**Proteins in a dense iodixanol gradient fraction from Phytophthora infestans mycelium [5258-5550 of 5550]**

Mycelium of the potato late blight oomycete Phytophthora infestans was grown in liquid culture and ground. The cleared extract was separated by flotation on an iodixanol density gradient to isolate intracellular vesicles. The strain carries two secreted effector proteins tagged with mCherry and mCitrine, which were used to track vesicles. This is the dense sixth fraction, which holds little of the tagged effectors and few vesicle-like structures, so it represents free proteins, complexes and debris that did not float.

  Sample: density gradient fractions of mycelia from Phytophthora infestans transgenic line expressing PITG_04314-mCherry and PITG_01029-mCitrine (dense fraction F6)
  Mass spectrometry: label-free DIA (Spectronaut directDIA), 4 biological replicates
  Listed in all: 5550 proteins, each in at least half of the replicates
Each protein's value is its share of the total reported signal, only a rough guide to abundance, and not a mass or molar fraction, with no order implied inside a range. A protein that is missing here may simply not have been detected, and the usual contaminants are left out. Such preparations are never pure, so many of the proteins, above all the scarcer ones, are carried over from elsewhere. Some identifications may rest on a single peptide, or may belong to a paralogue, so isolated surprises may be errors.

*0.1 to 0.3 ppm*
  PITG_00116 – SUMO ligase, putative
  PITG_00238 – protein-L-isoaspartate(D-aspartate) O-methyltransferase, putative
  PITG_00409 – rho GDP-dissociation inhibitor
  PITG_00664 – conserved hypothetical protein
  PITG_01425 – coronin-like protein
  PITG_01618 – conserved hypothetical protein
  PITG_01849 – dual specificity phosphatase, putative
  PITG_01930 – conserved hypothetical protein
  PITG_02024 – conserved hypothetical protein
  PITG_02058 – conserved hypothetical protein
  PITG_02178 – conserved hypothetical protein
  PITG_02213 – serine protease family S10, putative
  PITG_02240 – conserved hypothetical protein
  PITG_02449 – conserved hypothetical protein
  PITG_02608 – autophagy-related protein, putative
  PITG_02640 – conserved hypothetical protein
  PITG_03002 – patatin-like phospholipase, putative
  PITG_03054 – conserved hypothetical protein
  PITG_03242 – conserved hypothetical protein
  PITG_03431 – conserved hypothetical protein
  PITG_03607 – conserved hypothetical protein
  PITG_03943 – conserved hypothetical protein
  PITG_04090 – avrblb2 family secreted RxLR effector peptide protein, putative
  PITG_04626 – Amino Acid/Auxin Permease (AAAP) Family
  PITG_04675 – conserved hypothetical protein
  PITG_04902 – conserved hypothetical protein
  PITG_05437 – Epi6-like protease inhibitor
  PITG_05595 – conserved hypothetical protein
  PITG_05817 – aspartyl/Asparaginyl beta-hydroxylase, putative
  PITG_06127 – conserved hypothetical protein
  PITG_06227 – carbohydrate-binding protein, putative
  PITG_06356 – conserved hypothetical protein
  PITG_06357 – transmembrane protein, putative
  PITG_06460 – conserved hypothetical protein
  PITG_06613 – hypothetical protein
  PITG_06702 – conserved hypothetical protein
  PITG_06808 – trehalase, putative
  PITG_07039 – N(4)-(Beta-N-acetylglucosaminyl)-L-asparaginase, putative
  PITG_07310 – Putative beta-1,4-galactosyltransferase
  PITG_07434 – isoamyl acetate-hydrolyzing esterase 1
  PITG_07660 – transmembrane protein, putative
  PITG_08072 – conserved hypothetical protein
  PITG_08293 – conserved hypothetical protein
  PITG_08435 – glycoside hydrolase, putative
  PITG_08532 – Drug/Metabolite Transporter (DMT) Superfamily
  PITG_08611 – cell 5A endo-1,4-betaglucanase, putative
  PITG_08663 – plectin-like protein
  PITG_08817 – conserved hypothetical protein
  PITG_08874 – conserved hypothetical protein
  PITG_09364 – conserved hypothetical protein
  PITG_09680 – conserved hypothetical protein
  PITG_10208 – conserved hypothetical protein
  PITG_10479 – conserved hypothetical protein
  PITG_10923 – apolipoprotein A-I-binding protein, putative
  PITG_11472 – Intraflagellar Transport Protein 72/74
  PITG_11862 – conserved hypothetical protein
  PITG_11971 – conserved hypothetical protein
  PITG_12306 – conserved hypothetical protein
  PITG_12466 – Proton-dependent Oligopeptide Transporter (POT) Family
  PITG_12854 – Mitochondrial Carrier (MC) Family
  PITG_12989 – glutathione S-transferase theta, putative
  PITG_13111 – conserved hypothetical protein
  PITG_13273 – conserved hypothetical protein
  PITG_13334 – conserved hypothetical protein
  PITG_13344 – Cytochrome Oxidase Biogenesis (Oxa1) Family
  PITG_13606 – conserved hypothetical protein
  PITG_13927 – conserved hypothetical protein
  PITG_13971 – conserved hypothetical protein
  PITG_14224 – conserved hypothetical protein
  PITG_14945 – conserved hypothetical protein
  PITG_15137 – hypothetical protein
  PITG_15688 – conserved hypothetical protein
  PITG_16065 – conserved hypothetical protein
  PITG_16066 – conserved hypothetical protein
  PITG_16318 – transmembrane protein, putative
  PITG_17265 – conserved hypothetical protein
  PITG_17627 – conserved hypothetical protein
  PITG_17740 – conserved hypothetical protein
  PITG_17979 – CorA Metal Ion Transporter (MIT) Family
  PITG_18369 – conserved hypothetical protein
  PITG_19025 – conserved hypothetical protein
  PITG_19310 – conserved hypothetical protein
  PITG_19461 – conserved hypothetical protein
  PITG_19817 – conserved hypothetical protein
  PITG_19857 – conserved hypothetical protein
  PITG_20211 – phosphatidylinositol N-acetylglucosaminyltransferase subunit C, putative
  PITG_20346 – hypothetical protein
  PITG_21075 – conserved hypothetical protein
  PITG_22319 – UDP-glucose 4-epimerase, putative
  PITG_22828 – secreted RxLR effector peptide protein, putative
  PITG_23035 – secreted RxLR effector peptide protein, putative

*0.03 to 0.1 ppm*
  PITG_00209 – Major Facilitator Superfamily (MFS)
  PITG_00214 – conserved hypothetical protein
  PITG_00324 – neutral ceramidase, putative
  PITG_00412 – conserved hypothetical protein
  PITG_00710 – isoamyl acetate-hydrolyzing esterase, putative
  PITG_00788 – hypothetical protein
  PITG_00914 – nuclear transcription factor Y subunit, putative
  PITG_01288 – conserved hypothetical protein
  PITG_01353 – UDP-N-acetylglucosamine transferase subunit, putative
  PITG_01452 – conserved hypothetical protein
  PITG_01476 – conserved hypothetical protein
  PITG_01516 – conserved hypothetical protein
  PITG_01555 – conserved hypothetical protein
  PITG_01560 – conserved hypothetical protein
  PITG_01932 – conserved hypothetical protein
  PITG_02020 – hypothetical protein
  PITG_02290 – conserved hypothetical protein
  PITG_02430 – conserved hypothetical protein
  PITG_02662 – ubiquitin family protein, putative
  PITG_02826 – DEAD/DEAH box RNA helicase, putative
  PITG_03004 – conserved hypothetical protein
  PITG_03045 – conserved hypothetical protein
  PITG_03074 – diacylglycerol acyltransferase, putative
  PITG_03160 – ubiquitin family protein, putative
  PITG_03260 – conserved hypothetical protein
  PITG_03318 – conserved hypothetical protein
  PITG_03327 – conserved hypothetical protein
  PITG_03652 – conserved hypothetical protein
  PITG_03911 – thioredoxin-like protein
  PITG_03957 – conserved hypothetical protein
  PITG_04061 – conserved hypothetical protein
  PITG_04274 – sulfatase-like protein
  PITG_04450 – Zinc (Zn2)-Iron (Fe2) Permease (ZIP) Family
  PITG_04505 – transmembrane protein, putative
  PITG_04641 – conserved hypothetical protein
  PITG_04674 – conserved hypothetical protein
  PITG_04874 – carbohydrate esterase, putative
  PITG_04994 – conserved hypothetical protein
  PITG_05175 – conserved hypothetical protein
  PITG_05357 – conserved hypothetical protein
  PITG_05421 – conserved hypothetical protein
  PITG_05674 – peroxisome assembly protein, putative
  PITG_05730 – glutathione gamma-glutamylcysteinyltransferase, putative
  PITG_05908 – conserved hypothetical protein
  PITG_05975 – conserved hypothetical protein
  PITG_06453 – conserved hypothetical protein
  PITG_06577 – conserved hypothetical protein
  PITG_06581 – conserved hypothetical protein
  PITG_06679 – casein kinase II subunit beta
  PITG_06774 – conserved hypothetical protein
  PITG_06781 – conserved hypothetical protein
  PITG_06864 – cytosolic endo-beta-N-acetylglucosaminidase, putative
  PITG_06924 – conserved hypothetical protein
  PITG_06952 – conserved hypothetical protein
  PITG_07063 – conserved hypothetical protein
  PITG_07072 – short chain dehydrogenase, putative
  PITG_07191 – protein kinase, putative
  PITG_07242 – conserved hypothetical protein
  PITG_07258 – conserved hypothetical protein
  PITG_07645 – UDP-galactose translocator, putative
  PITG_07767 – conserved hypothetical protein
  PITG_07848 – conserved hypothetical protein
  PITG_07861 – carbohydrate-binding protein, putative
  PITG_07946 – conserved hypothetical protein
  PITG_07965 – conserved hypothetical protein
  PITG_08042 – protein kinase
  PITG_08127 – hypothetical protein
  PITG_08141 – conserved hypothetical protein
  PITG_08183 – conserved hypothetical protein
  PITG_08406 – conserved hypothetical protein
  PITG_08544 – Solute:Sodium Symporter (SSS) Family
  PITG_08724 – conserved hypothetical protein
  PITG_08822 – conserved hypothetical protein
  PITG_09169 – protease inhibitor EpiC1
  PITG_09279 – bZIP transcription factor, putative
  PITG_09386 – aquaporin, putative
  PITG_09483 – conserved hypothetical protein
  PITG_09537 – conserved hypothetical protein
  PITG_09747 – conserved hypothetical protein
  PITG_09922 – conserved hypothetical protein
  PITG_09954 – patatin-like phospholipase, putative
  PITG_10265 – conserved hypothetical protein
  PITG_10314 – conserved hypothetical protein
  PITG_10328 – conserved hypothetical protein
  PITG_10360 – conserved hypothetical protein
  PITG_10486 – DNA replication complex GINS protein PSF2, putative
  PITG_10555 – conserved hypothetical protein
  PITG_10680 – conserved hypothetical protein
  PITG_10726 – conserved hypothetical protein
  PITG_10763 – lysocardiolipin acyltransferase, putative
  PITG_11054 – conserved hypothetical protein
  PITG_11214 – conserved hypothetical protein
  PITG_11573 – serine protease family S33, putative
  PITG_11724 – conserved hypothetical protein
  PITG_12265 – nuclear prelamin A recognition factor-like protein
  PITG_12338 – sugar fermentation stimulation protein
  PITG_12566 – hypothetical protein
  PITG_12963 – conserved hypothetical protein
  PITG_12980 – conserved hypothetical protein
  PITG_12995 – conserved hypothetical protein
  PITG_13040 – conserved hypothetical protein
  PITG_13172 – GPI mannosyltransferase, putative
  PITG_13255 – conserved hypothetical protein
  PITG_13440 – conserved hypothetical protein
  PITG_13488 – serine protease family S08A, putative
  PITG_13617 – caltractin
  PITG_13796 – conserved hypothetical protein
  PITG_13847 – secreted RxLR effector peptide protein, putative
  PITG_14001 – mitogen-activated protein kinase, putative
  PITG_14006 – N-acetyltransferase, putative
  PITG_14054 – secreted RxLR effector peptide protein, putative
  PITG_14067 – zinc (Zn2)-Iron (Fe2) Permease (ZIP) family
  PITG_14212 – conserved hypothetical protein
  PITG_14277 – trichohyalin-like protein
  PITG_14561 – Chloride Channel (ClC) Family
  PITG_14632 – conserved hypothetical protein
  PITG_14724 – hypothetical protein
  PITG_14976 – pyridoxal phosphate phosphatase, putative
  PITG_14989 – conserved hypothetical protein
  PITG_15191 – conserved hypothetical protein
  PITG_15534 – conserved hypothetical protein
  PITG_15657 – conserved hypothetical protein
  PITG_15746 – SCP-like extracellular protein, putative
  PITG_15762 – conserved hypothetical protein
  PITG_15810 – eukaryotic translation initiation factor 3 subunit A, putative
  PITG_15877 – conserved hypothetical protein
  PITG_15968 – mucin-like protein
  PITG_16127 – conserved hypothetical protein
  PITG_16455 – conserved hypothetical protein
  PITG_16687 – conserved hypothetical protein
  PITG_17041 – cardiolipin synthetase, putative
  PITG_17392 – conserved hypothetical protein
  PITG_17430 – conserved hypothetical protein
  PITG_17588 – histidine acid phosphatase, putative
  PITG_17711 – purine nucleoside phosphorylase 1
  PITG_17893 – conserved hypothetical protein
  PITG_17997 – conserved hypothetical protein
  PITG_18044 – conserved hypothetical protein
  PITG_18224 – conserved hypothetical protein
  PITG_18726 – conserved hypothetical protein
  PITG_18751 – peroxisome assembly protein, putative
  PITG_18894 – vacuolar protein sorting-associated protein, putative
  PITG_18977 – HECT E3 ubiquitin ligase, putative
  PITG_19009 – conserved hypothetical protein
  PITG_19095 – conserved hypothetical protein
  PITG_19107 – conserved hypothetical protein
  PITG_19160 – conserved hypothetical protein
  PITG_19351 – kinesin-like protein
  PITG_19469 – conserved hypothetical protein
  PITG_19536 – conserved hypothetical protein
  PITG_19746 – conserved hypothetical protein
  PITG_19842 – conserved hypothetical protein
  PITG_20030 – conserved hypothetical protein
  PITG_20035 – conserved hypothetical protein
  PITG_20793 – conserved hypothetical protein
  PITG_21571 – conserved hypothetical protein
  PITG_22105 – conserved hypothetical protein
  PITG_22288 – conserved hypothetical protein
  PITG_22301 – conserved hypothetical protein
  PITG_22666 – conserved hypothetical protein
  PITG_22804 – secreted RxLR effector peptide protein, putative
  PITG_22922 – secreted RxLR effector peptide protein, putative

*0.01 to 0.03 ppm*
  PITG_00038 – myb-like DNA-binding protein, putative
  PITG_00150 – conserved hypothetical protein
  PITG_03093 – conserved hypothetical protein
  PITG_03272 – conserved hypothetical protein
  PITG_03305 – peptidase, putative
  PITG_04680 – phosphoinositol transporter
  PITG_05564 – conserved hypothetical protein
  PITG_06402 – formin-homology 2 domain-containing protein
  PITG_06796 – conserved hypothetical protein
  PITG_07791 – conserved hypothetical protein
  PITG_08009 – conserved hypothetical protein
  PITG_08396 – conserved hypothetical protein
  PITG_08473 – conserved hypothetical protein
  PITG_08553 – calcium/calmodulin dependent protein kinase, putative
  PITG_09832 – adhesin protein, putative
  PITG_10248 – secreted RxLR effector peptide protein, putative
  PITG_10284 – cellulose binding elicitor lectin (CBEL), putative
  PITG_11983 – conserved hypothetical protein
  PITG_13295 – hypothetical protein
  PITG_13417 – conserved hypothetical protein
  PITG_14134 – conserved hypothetical protein
  PITG_14466 – conserved hypothetical protein
  PITG_15416 – conserved hypothetical protein
  PITG_15550 – conserved hypothetical protein
  PITG_15565 – conserved hypothetical protein
  PITG_16221 – Crinkler (CRN) family protein
  PITG_16432 – conserved hypothetical protein
  PITG_16866 – NPP1-like protein
  PITG_18024 – conserved hypothetical protein
  PITG_18651 – conserved hypothetical protein
  PITG_18874 – conserved hypothetical protein
  PITG_19127 – conserved hypothetical protein
  PITG_19177 – conserved hypothetical protein
  PITG_21328 – hypothetical protein
  PITG_22285 – conserved hypothetical protein

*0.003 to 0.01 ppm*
  PITG_01161 – crinkler (CRN) family protein, putative
  PITG_01729 – conserved hypothetical protein
  PITG_06416 – conserved hypothetical protein
  PITG_10869 – conserved hypothetical protein
  PITG_13078 – conserved hypothetical protein